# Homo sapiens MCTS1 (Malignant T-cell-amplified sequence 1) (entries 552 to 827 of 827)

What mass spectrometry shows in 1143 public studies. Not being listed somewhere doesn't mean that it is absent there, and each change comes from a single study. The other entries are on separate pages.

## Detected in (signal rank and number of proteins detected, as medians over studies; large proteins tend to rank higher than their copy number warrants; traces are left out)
* amniotic fluid cells | no. 1400 of 2700 (1 study)
* pheochromocytoma cells | no. 1600 of 3600 (1 study)
* tumor pericytes | no. 2000 of 5600 (1 study)
* U1 cells (Homo sapiens with Human immunodeficiency virus 1) | no. 2200 of 6400 (1 study)
* HFFF2 cells (Homo sapiens with Human betaherpesvirus 5) | no. 2200 of 6800 (1 study)
* D283 Med cells | no. 2600 of 9600 (1 study)
* macrophages | no. 1700 of 3900 (1 study)
* pancreatic cancer cells | no. 2100 of 6300 (3 studies, 1800 to 2500)
* pericytes (Homo sapiens with Severe acute respiratory syndrome coronavirus 2) | no. 2200 of 6500 (1 study)
* SK-N-SH cells (Homo sapiens with Japanese encephalitis virus) | no. 1500 of 3200 (1 study)
* HFE cells | no. 1100 of 1700 (1 study)
* liver | no. 1900 of 4900 (15 studies, middle half 1600 to 2100)
* breast tumor | no. 1700 of 4100 (7 studies, 1000 to 3000)
* HepAD38 cells | no. 1800 of 4400 (1 study)
* white matter | no. 2000 of 5200 (2 studies, 1800 to 2200)
* KBM-7 cells | no. 2400 of 7500 (1 study)
* nasal mucosa | no. 1700 of 4000 (1 study)
* TIG-3 cells | no. 2200 of 6700 (1 study)
* tumor-associated macrophages | no. 1900 of 4700 (2 studies, 930 to 2800)
* HMC3 cells | no. 2500 of 8100 (2 studies, 900 to 4100)
* dental pulp stem cells | no. 1800 of 4400 (1 study)
* paraganglioma | no. 1600 of 3500 (1 study)
* brown adipocytes | no. 1500 of 3100 (1 study)
* sensorimotor cortex | no. 1600 of 3200 (1 study)
* RKO cells | no. 2000 of 5200 (7 studies, 480 to 2500)
* kidney | no. 1600 of 3200 (3 studies, 1000 to 1800)
* thyroid | no. 1200 of 1900 (1 study)
* heart left ventricle | no. 1600 of 3100 (3 studies, 840 to 3000)
* honeycomb cyst airway | no. 1700 of 3500 (1 study)
* OCI-AML3 cells | no. 1800 of 4300 (3 studies, 720 to 2100)
* intermediate monocytes | no. 1800 of 4100 (1 study)
* RPTEC/TERT1 cells | no. 1600 of 3300 (2 studies, 1500 to 1700)
* glioblastoma tumor | no. 1600 of 3100 (1 study)
* bone marrow mesenchymal stem cells | no. 1800 of 4000 (3 studies, 850 to 2900)
* differentiated neural progenitor cells | no. 2200 of 5900 (1 study)
* kidney cortex | no. 2000 of 4600 (2 studies, 1700 to 2200)
* CHLA-266 cells | no. 1500 of 2700 (1 study)
* carotid artery | no. 1300 of 2200 (1 study)
* OKF6/TERT1 cells | no. 1900 of 4100 (1 study)
* 786-O cells | no. 1300 of 2200 (1 study)
* carotid atherosclerotic plaque | no. 1900 of 4400 (1 study)
* 1BR3-hTERT cells | no. 2500 of 7400 (1 study)
* H9 embryonic stem cells | no. 2000 of 4600 (1 study)
* thoracic aorta | no. 2400 of 6800 (1 study)
* iPSC-derived neural cells | no. 2700 of 8300 (1 study)
* pluripotent stem cell-derived neurons | no. 1900 of 4100 (1 study)
* HEL92.1.7 cells | no. 2200 of 5800 (1 study)
* SET-2 cells | no. 2300 of 5900 (1 study)
* colon submucosa/wall | no. 1600 of 3000 (1 study)
* MM.1S cells | no. 2200 of 5600 (6 studies, 1900 to 2600)
* hepatocyte-like cells | no. 1700 of 3300 (1 study)
* pancreatic stroma | no. 1300 of 2000 (1 study)
* oral squamous cell carcinoma | no. 2000 of 4600 (1 study)
* induced hepatocytes | no. 2300 of 5900 (1 study)
* RMG-1 cells | no. 1500 of 2500 (1 study)
* OCI-AML2 cells | no. 2200 of 5200 (2 studies, 2100 to 2300)
* Hs 578T cells | no. 2200 of 5600 (2 studies, 1200 to 3300)
* umbilical cord blood | no. 1400 of 2200 (1 study)
* NCI-H292 cells | no. 1400 of 2000 (1 study)
* tumor | no. 2400 of 6200 (1 study)
* OCI-AML5 cells | no. 2300 of 5900 (1 study)
* PL-21 cells | no. 2300 of 5700 (1 study)
* hepatocytes | no. 2100 of 4800 (4 studies, 1500 to 2800)
* NCH82 cells | no. 1500 of 2600 (1 study)
* amnion | no. 1400 of 2100 (1 study)
* CD34+ bone marrow cells | no. 1900 of 4100 (1 study)
* ACH-3P cells | no. 1600 of 2600 (1 study)
* ovarian carcinoma | no. 2100 of 4400 (1 study)
* temporal cortex | no. 2300 of 5300 (1 study)
* circulating osteoprogenitor cells | no. 1700 of 2900 (1 study)
* placental villi (Homo sapiens with Zika virus) | no. 1800 of 3200 (1 study)
* H1975 cells | no. 1700 of 3000 (1 study)
* ovarian clear cell carcinoma cells | no. 2500 of 6100 (1 study)
* hTERT RPE-1 cells | no. 2700 of 7100 (3 studies, 880 to 2700)
* placental villi | no. 1800 of 3200 (1 study)
* ERα-CALUX cells | no. 2200 of 4700 (1 study)
* cartilage chondrocytes | no. 1800 of 3100 (1 study)
* infrarenal aorta | no. 1500 of 2300 (1 study)
* HFF-1 cells (Homo sapiens with Monkeypox virus) | no. 1800 of 3000 (1 study)
* olfactory bulb | no. 1800 of 3000 (2 studies, 1700 to 1800)
* left atrial appendage | no. 1500 of 2200 (1 study)
* HSMM-C3 cells | no. 2100 of 4100 (1 study)
* right atrium | no. 2300 of 5200 (2 studies, 1900 to 2800)
* RT-112 cells | no. 1600 of 2600 (1 study)
* high-grade glioma | no. 2200 of 4600 (1 study)
* adrenal medulla | no. 1600 of 2400 (1 study)
* HepaRG cells | no. 1500 of 2200 (3 studies, 1100 to 1500)
* C1R cells | no. 1500 of 2200 (1 study)
* SK-BR-3 cells | no. 2200 of 4400 (2 studies, 1600 to 2700)
* Expi293F cells | no. 1900 of 3400 (1 study)
* KYSE-270 cells | no. 3000 of 8300 (1 study)
* nasal epithelium ALI culture | no. 2200 of 4300 (1 study)
* OE33 cells | no. 2200 of 4600 (2 studies, 2100 to 2400)
* nasal epithelium ALI culture (Homo sapiens with Severe acute respiratory syndrome coronavirus 2) | no. 2200 of 4300 (1 study)
* SW1710 cells | no. 1700 of 2500 (1 study)
* monocytes (Homo sapiens with Zika virus) | no. 1800 of 2800 (1 study)
* osteosarcoma cells | no. 2800 of 7100 (1 study)
* A1847 cells | no. 2200 of 4400 (1 study)
* embryoid bodies | no. 3300 of 9500 (1 study)
* SF188 cells | no. 1800 of 2800 (1 study)
* germinal vesicle oocytes | no. 2600 of 6000 (1 study)
* kidney tubules | no. 2400 of 5000 (1 study)
* meninges | no. 1800 of 2800 (2 studies, 1500 to 2100)
* WM-266-4 cells | no. 1700 of 2500 (1 study)
* SKM-1 cells | no. 2600 of 6000 (1 study)
* premotor cortex | no. 2000 of 3700 (1 study)
* colon mucosa | no. 2100 of 3700 (4 studies, 1700 to 2600)
* pleura | no. 2500 of 5500 (1 study)
* muscle-tendon tissue | no. 1900 of 3000 (1 study)
* RH36 cells | no. 2300 of 4300 (1 study)
* primary hepatocytes | no. 2400 of 4900 (3 studies, 1000 to 3000)
* hESC-derived organoids | no. 2900 of 7200 (1 study)
* osteoblasts | no. 2900 of 7100 (1 study)
* monocytes | no. 1900 of 2900 (2 studies, 1800 to 2000)
* ileum | no. 2100 of 3500 (1 study)
* brainstem organoids | no. 1900 of 3000 (1 study)
* left ventricle myocardium | no. 1900 of 2800 (1 study)
* astrocytes (Homo sapiens with Severe acute respiratory syndrome coronavirus 2) | no. 2700 of 5600 (1 study)
* giant cell tumor of bone cells | no. 3100 of 7000 (1 study)
* PEO1 cells | no. 2900 of 6300 (1 study)
* frontal lobe | no. 2100 of 3000 (1 study)
* VL-17A cells | no. 3000 of 6100 (1 study)
* K029A cells | no. 3100 of 6600 (1 study)
* temporal lobe | no. 2400 of 3800 (1 study)
* SCC-25 cells | no. 2200 of 3300 (1 study)
* adrenal gland | no. 3200 of 6900 (2 studies, 2900 to 3600)
* 2-cell embryo | no. 3000 of 6100 (1 study)
* astrocytes (Homo sapiens with Human immunodeficiency virus 1 with Severe acute respiratory syndrome coronavirus 2) | no. 2900 of 5600 (1 study)
* pelvis bone marrow | no. 2900 of 5500 (1 study)
* iPSC-derived retinal pigment epithelium | no. 3400 of 7600 (1 study)
* craniopharyngioma | no. 2400 of 3600 (1 study)
* cardiac microtissue | no. 2300 of 3300 (1 study)
* kidney tubulointerstitium | no. 3300 of 6800 (1 study)
* aortic valve | no. 2500 of 3800 (1 study)
* vertebra bone marrow | no. 3000 of 5400 (1 study)
* SU.86.86 cells | no. 3600 of 7900 (1 study)
* proximal tubular epithelial cells | no. 3300 of 6400 (1 study)
* occipital artery | no. 2700 of 4200 (1 study)
* endometrium | no. 2600 of 4000 (1 study)
* HFF cells infected with parasites (Toxoplasma gondii with Homo sapiens) | no. 2700 of 4000 (1 study)
* temporal artery | no. 2800 of 4200 (1 study)
* PLB-985 cells | no. 3400 of 5900 (1 study)
* LNCaP AI cells | no. 3700 of 6700 (1 study)
* N/TERT-1 keratinocytes | no. 3700 of 6900 (1 study)
* OV231 cells | no. 3800 of 7200 (1 study)
* bile duct | no. 3200 of 4600 (1 study)
* pancreatic neuroendocrine neoplasm | no. 4000 of 7000 (1 study)
* metastatic pancreatic ductal adenocarcinoma tumor | no. 4000 of 7000 (1 study)
* fibroblasts (Homo sapiens with Human betaherpesvirus 5) | no. 4100 of 6900 (1 study)
* cultured breast cell line | no. 4400 of 6900 (1 study)

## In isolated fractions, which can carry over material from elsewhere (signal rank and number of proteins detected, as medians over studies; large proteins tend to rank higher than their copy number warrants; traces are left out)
* foreskin fibroblasts, cytoplasm | no. 500 of 5900 (1 study)
* HD-MB03 cells, nucleus | no. 380 of 2200 (1 study)
* SW480 cells, culture medium | no. 580 of 5100 (1 study)
* HEK293 cells, nucleoplasm | no. 570 of 4000 (1 study)
* naive pluripotent stem cells, chromatin | no. 700 of 5600 (1 study)
* OVCAR-8 cells, cell surface | no. 350 of 1300 (1 study)
* brain microvascular endothelial cells, extracellular vesicles | no. 520 of 2900 (1 study)
* MDA-MB-231 cells, sheddome supernatant | no. 460 of 2100 (1 study)
* HEK293F cells, cytoplasm | no. 790 of 5700 (1 study)
* HEK293F cells, sucrose cushion pellet | no. 480 of 2000 (1 study)
* iPSC-derived cardiac fibroblast matrix, decellularized extracellular matrix | no. 860 of 5700 (1 study)
* blood plasma, depleted of abundant proteins | no. 540 of 2200 (1 study)
* MDA-MB-231 cells, nucleus | no. 830 of 4600 (1 study)
* IMR-90 cells, soluble fraction | no. 1100 of 7100 (1 study)
* Expi293F cells, extracellular vesicles | no. 670 of 2900 (1 study)
* Jurkat cells, extracellular vesicles | no. 810 of 3600 (1 study)
* KBM-7 cells, chromatin | no. 770 of 3200 (1 study)
* HNSCC cell lines, culture medium | no. 770 of 3000 (1 study)
* HCT116 cells, culture medium | no. 700 of 2500 (1 study)
* HEK293 cells, cytosol | no. 840 of 3500 (1 study)
* NB-EBC1 cells, plasma membrane | no. 1000 of 5000 (1 study)
* engineered vascular tissue, soluble extract | no. 1400 of 8100 (1 study)
* HEK293 cells, soluble fraction | no. 1000 of 4300 (1 study)
* amniotic fluid, extracellular vesicles | no. 920 of 3400 (1 study)
* NCCIT cells, membranes | no. 950 of 3400 (1 study)
* engineered vascular tissue, ECM-enriched extract (guanidine) | no. 1500 of 7800 (1 study)
* iPSC-derived cortical neurons, insoluble fraction | no. 940 of 3200 (1 study)
* lung cancer cell lines, culture medium | no. 1100 of 4100 (1 study)
* PC-3 cells, extracellular vesicles | no. 1100 of 3600 (1 study)
* BLaER1 cells, chromatin | no. 1300 of 4800 (1 study)
* fibroblasts, organelles | no. 1600 of 6700 (1 study)
* NBL-S cells, plasma membrane | no. 1400 of 4800 (1 study)
* neuroblastoma xenograft, plasma membrane | no. 1300 of 4400 (1 study)
* fibroblasts, cytosol | no. 1600 of 6100 (1 study)
* fibroblasts, organelles (Homo sapiens with Murine respirovirus) | no. 1600 of 6700 (1 study)
* angular gyrus, sarkosyl-insoluble fraction | no. 1800 of 7500 (1 study)
* fibroblasts, cytosol (Homo sapiens with Murine respirovirus) | no. 1600 of 5900 (1 study)
* fibroblasts, nucleus | no. 2000 of 6600 (1 study)
* IMR-90 cells, insoluble fraction | no. 2200 of 7300 (1 study)

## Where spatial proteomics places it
* nucleus (UniProt gives cytoplasm) | Flp-In 293 cells, CFBE41o- cells
* cytosol | NCI-H1568 cells, HEK293 cells, SGBS adipocytes, iPSC-CMs

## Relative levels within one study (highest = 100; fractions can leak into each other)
* A-498 cells 100, Caki-1 cells 93, ECRF24 cells 74, Caki-2 cells 52, down to ACHN cells 46
* NB4 cells 100, UT-7 cells 99, RS4;11 cells 98, EOL-1 cells 94, down to PLB-985 cells 26
* SK-MEL-1 cells 100, A375 cells 88, G-361 cells 65, SK-MEL-3 cells 62, down to RPMI-7951 cells 45
* COR-L24 cells 100, TT cells 69, KYSE-270 cells 34, SU.86.86 cells 24
* Jurkat cells 100, HEK293T cells 96, SK-N-AS cells 77, CAL-33 cells 49
* SNU-182 cells 100, PLC/PRF/5 cells 64, HLF cells 55, SNU-387 cells 46, down to Huh7 cells 24
* Panc 10.05 cells 100, PANC-1 cells 71, MIA PaCa-2 cells 69, AsPC-1 cells 47, down to SW1990 cells 40
* HEK293 cells 100, GAMG cells 99, A549 cells 69, HepG2 cells 61, down to LNCaP cells 12
* SNU-182 cells 100, PLC/PRF/5 cells 64, HLF cells 55, SNU-387 cells 45, down to Huh7 cells 23
* GIN28 cells 100, GIN8 cells 62, GIN31 cells 58, astrocytes 27
* SK-OV-3 cells 100, JHOC-5 cells 99, NIH:OVCAR-3 cells 97, CaOV3 cells 88, down to IGROV1 cells 29
* fractions of neural stem cells: nucleus 100, whole 50, cytosol 44
* K562 cells 100, MOLM-16 cells 54, NOMO-1 cells 44

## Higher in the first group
* surgically resected breast tissue from patients with triple-negative breast cancer; triple-negative breast tumor vs matched adjacent non-tumor tissue: 1.8-fold (n=9)
* human Calu-3 cells; SARS-CoV-2 infection (24 h) vs mock: 1.8-fold (n=3)
* engineered cardiac microtissues from human embryonic stem cell-derived cardiomyocytes and fibroblasts; hESC-macrophage engraftment vs no macrophages, day 3: 1.5-fold (n=7)
* 10-week cortical organoids differentiated from human induced pluripotent stem cells vs human induced pluripotent stem cells (UCLiOO017-A-1 line); cortical organoids (IDMA medium) vs undifferentiated iPSCs: 2.1-fold (n=3)
* 10-week cortical organoids differentiated from human induced pluripotent stem cells vs human induced pluripotent stem cells (UCLiOO017-A-1 line); cortical organoids (BrainPhys medium) vs undifferentiated iPSCs: 2-fold (n=3)
* immature hepatocytes (day 16 of differentiation) derived from human embryonic stem cells; HNF4A DNA-binding domain deletion vs wild type, at day 16: 1.9-fold (n=4)
* proliferative early-passage human IMR90 lung fibroblasts; Inflachromene (5 days) vs untreated: 1.6-fold (n=3)
* human hiPSC-derived Ngn2-induced neurons vs human hiPSCs; Ngn2-induced neurons (18 days) vs hiPSCs: 1.9-fold (n=2)
* H9 human embryonic stem cells differentiating into induced neurons by NGN2 induction; day 12 vs day 0 of neuronal differentiation: 1.3-fold (n=2)
* day-12 induced neurons derived from human H9 embryonic stem cells; ATG12 knockout vs wild type: 1.9-fold (n=3)
* human iPSC-derived NGN2-induced glial-free excitatory neurons (igNeurons) differentiated from iPSCs; 9 days of differentiation vs undifferentiated iPSCs: 1.9-fold (n=3)
* human iPSC-derived NGN2-induced glial-free excitatory neurons (igNeurons) differentiated from iPSCs; day 40 neurons vs undifferentiated iPSCs: 2.2-fold (n=3)
* human induced pluripotent stem cells 201B7 vs human dermal fibroblasts HDF1388 in culture; iPSC 201B7 vs parental dermal fibroblasts: 1.9-fold (n=3)
* human induced pluripotent stem cells differentiated into keratinocytes in culture; day 17 of differentiation vs day 0: 1.7-fold (n=5)
* human KOLF2.1J iPSCs differentiated into neurons in culture; day 14 of neuronal differentiation vs undifferentiated iPSCs: 1.5-fold (n=5)
* human KOLF2.1J iPSCs differentiated into neurons in culture; day 21 of neuronal differentiation vs undifferentiated iPSCs: 1.5-fold (n=5)
* human Ff-I01 iPSCs differentiated into hepatocyte-like cells in 2D culture; day 4 of differentiation vs day 0 iPSCs: 1.5-fold (n=2)
* human K029A melanoma cells; chronic BRAF-inhibitor resistant vs parental, both DMSO-treated: 1.3-fold (n=3)
* liver tissue of hepatocellular carcinoma patients; hepatocellular carcinoma tumor vs matched adjacent non-tumor tissue: 1.6-fold (n=8)
* human MCF7 breast cancer cells; tamoxifen-resistant (TAMR) vs parental, both serum-starved and unstimulated: 1.6-fold (n=3)
* human SKBR3 cells; 10-fold excess cysteine vs complete medium (24 h): 1.6-fold (n=3)
* sonicate fluid from arthroplasty components removed at revision surgery from people; periprosthetic joint infection vs non-infectious arthroplasty failure: 2.3-fold (n=24)
* post-mortem middle temporal lobe grey matter from human donors; early-onset Alzheimer's disease vs age-matched cognitively unimpaired younger controls: 1.6-fold (n=11)
* tissue-engineered human veins; reconditioning with whole blood vs decellularized: 2.6-fold (n=15)

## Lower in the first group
* human 22Rv1 prostate cancer cells vs human RWPE-1 benign prostate epithelial cells; 22Rv1 prostate cancer cells vs benign RWPE-1 cells, both in MEM: 1.5-fold (n=3)
* extracellular vesicles isolated from human amniotic fluid; term vs second trimester gestation: 2.1-fold (n=6)
* primary human brain astrocytes cultured from healthy cortical tissue; HIV-1 and SARS-CoV-2 co-infection vs mock: 1.4-fold (n=3)
* human bone marrow-derived mesenchymal stromal cells expanded in culture; adipogenic differentiation (14 days) vs undifferentiated: 2.5-fold (n=5)
* human neocortex-derived neuroepithelial stem cell cultures; 60 days of differentiation vs undifferentiated stem cells: 1.6-fold (n=3)
* human neocortex-derived neuroepithelial stem cell cultures; 120 days of differentiation vs undifferentiated stem cells: 1.6-fold (n=2)
* human HEK293T cells; chronic heat stress 39 °C for 4 days vs 37 °C, wild type: 1.5-fold (n=3)
* human HEK293T cells; NDUFA8 knockout vs wild type: 1.6-fold (n=3)
* human HFFF-TERT fibroblasts; MG132 (from 2 h after infection) vs no MG132, in vaccinia virus infection at 12 h: 1.4-fold (n=3)
* human HMC3 microglial cells; Torin2 (24 h) vs DMSO: 1.7-fold (n=3)
* human NGN3-inducible iPSC-derived neurons (NGN3m line) differentiated in culture; day 5 vs day 3 of doxycycline-induced NGN3 differentiation: 1.7-fold (n=3)
* human Ff-I01 iPSCs differentiated into hepatocyte-like cells in 2D culture; day 7 of differentiation vs day 0 iPSCs: 1.5-fold (n=3)
* human Ff-I01 iPSCs differentiated into hepatocyte-like cells in 2D culture; day 13 of differentiation vs day 0 iPSCs: 1.5-fold (n=3)
* human Ff-I01 iPSCs differentiated into hepatocyte-like cells in 2D culture; day 17 of differentiation vs day 0 iPSCs: 2-fold (n=2)
* monocyte-derived myeloid cells from healthy human blood donors vs monocytes from healthy human blood donors; M1 macrophages vs monocytes: 2-fold (n=3)
* human OVCAR8 ovarian cancer cells; LDN-57444 (10 µM, 48 h) vs DMSO control: 2.8-fold (n=4)
* human PaTu-8902 pancreatic cancer cells; 5 uM brequinar (24 h) vs DMSO: 1.4-fold (n=3)
* human PaTu-8902 pancreatic cancer cells; 500 nM brequinar (7 days) vs DMSO: 1.7-fold (n=3)
* human PaTu-8902 pancreatic cancer cells; 5 uM brequinar (7 days) vs DMSO: 1.6-fold (n=3)
* human ReNcell neural stem cells differentiated into neurons; day 18 vs day 0 of neuronal induction, 3D culture: 1.4-fold (n=2)
* human SH-SY5Y neuroblastoma cells; differentiated vs undifferentiated, wild type: 2.1-fold (n=3)
* human WaGa Merkel cell carcinoma cells; TA shRNA knockdown vs no knockdown, both with doxycycline for 9 days: 1.8-fold (n=3)

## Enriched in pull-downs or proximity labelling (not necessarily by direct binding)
* biotinylated DNA pull-downs from nuclear extracts of human glioblastoma stem cells; IQGAP3 promoter region 1 DNA pull-down vs control pull-down: 6.8-fold (n=2)
* biotinylated DNA pull-downs from nuclear extracts of human glioblastoma stem cells; IQGAP3 promoter region 2 DNA pull-down vs control pull-down: 8.6-fold (n=2)
* streptavidin pull-downs of biotinylated proteins from human HEK293T cells expressing BioID-Myc constructs; BioID-Myc-EYA4 pull-down vs BioID-Myc alone: 3.1-fold (n=4)
* streptavidin-bead pull-downs from human HEK293T cell lysate; nucleosome pull-down vs empty beads: 21-fold (n=3)
* streptavidin-bead pull-downs from human HEK293T cell lysate; chromatosome (unmodified H1.2) pull-down vs empty beads: 16-fold (n=3)
* RIME pull-downs from human MCF-7 cells; TRIM24 pull-down vs IgG: quantified only in MCF-7 TRIM24 (n=4)

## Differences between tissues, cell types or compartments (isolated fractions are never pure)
* extracellular vesicles isolated by density gradient from postmortem brain tissue of individuals with Alzheimer's disease; density fraction 4 (endo-lysosomal-enriched EVs) vs fraction 1 (plasma membrane-enriched EVs): 1.5-fold lower (n=8)
* extracellular vesicles isolated by density gradient from postmortem brain tissue of individuals with Alzheimer's disease; density fraction 8 vs fraction 1: 1.9-fold lower (n=5)
* Homo sapiens CD4+ T cells; nucleus vs cytosol, resting cells: 3.4-fold lower (n=3)
* Homo sapiens CD4+ T cells; membrane/organelle fraction vs cytosol, resting cells: 2.2-fold lower (n=3)
* Homo sapiens cultured cells; nucleus vs cytoplasm in mock-infected cells: 1.9-fold lower (n=4)
* laser-capture microdissected formalin-fixed lung tissue from humans; fibroblastic foci vs IPF alveoli: 8.9-fold lower (n=12)
* Homo sapiens foreskin fibroblasts; nuclear vs cytoplasmic fraction, mock-infected: 5.8-fold lower (n=3)
* Homo sapiens HEK293F cells; nuclear fraction vs cytoplasmic fraction: 6.5-fold lower (n=4)
* Homo sapiens; hepatic stellate cells vs hepatocytes: 2.6-fold higher (n=3)
* Homo sapiens; Huh-7 Lunet hepatoma cells vs HEK293 cells: 2.3-fold lower (n=4)
* Homo sapiens; HUVECs vs iPSCs: 2.8-fold higher (n=3)
* Homo sapiens; KURAMOCHI vs NIHOVCAR3 cells: 1.7-fold lower (n=6)
* Homo sapiens; KURAMOCHI vs CAOV3 cells: 1.6-fold lower (n=6)
* Homo sapiens; liver sinusoidal endothelial cells vs hepatocytes: 2.3-fold higher (n=3)
* extracellular vesicles from human MDA-MB-231 breast cancer cells; MoVes vs small EVs: 1.6-fold higher (n=3)
* human neural stem cells; nucleus vs whole cell input: 2-fold higher (n=4)
* human neural stem cells; nucleus vs cytosol: 2.2-fold higher (n=4)
* Homo sapiens; SCC-25 cells vs HSC-6 cells: 2.6-fold lower (n=3)

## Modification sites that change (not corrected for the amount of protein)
* K99 acetylation (Q9ULC4): human HAP1 cells; HDAC3 knockout with catalytically inactive HDAC3 vs wild type: 1.6-fold lower (n=3)
* Y124 tyrosine phosphorylation (Q9ULC4): human HBL1 B-cell lymphoma cells; CSK inhibitor (15 min) vs DMSO: 1.8-fold lower (n=3)